# Apis mellifera LOC100578030 (Antichymotrypsin-2 isoform X1)

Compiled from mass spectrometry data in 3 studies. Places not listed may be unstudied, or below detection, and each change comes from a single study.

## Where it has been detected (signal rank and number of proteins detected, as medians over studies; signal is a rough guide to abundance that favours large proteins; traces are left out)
- venom — no. 48 of 450 (1 study)
- whole body — no. 820 of 1700 (1 study)
- sperm — no. 1400 of 3400 (1 study)